== Actin like 6A (ACTL6A) in Equus caballus [A0A9L0STN6] ==

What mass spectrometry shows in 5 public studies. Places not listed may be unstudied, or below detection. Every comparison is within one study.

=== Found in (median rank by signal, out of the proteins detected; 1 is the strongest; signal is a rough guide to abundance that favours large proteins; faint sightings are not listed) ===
  superficial digital flexor tendon  rank 1400 of 4600 (1 study)
  common digital extensor tendon  rank 1300 of 3800 (1 study)
  deep digital flexor tendon  rank 1500 of 3900 (1 study)
  myofibroblasts  rank 1400 of 3200 (1 study)
  left atrium  rank 1800 of 3800 (2 studies, 1400 to 2300)
  endometrium  rank 1300 of 2000 (1 study)
  right atrium  rank 1800 of 3900 (2 studies, 1300 to 2400)
  left ventricle  rank 2100 of 3600 (2 studies, 1600 to 2600)
  right ventricle  rank 2500 of 4600 (1 study)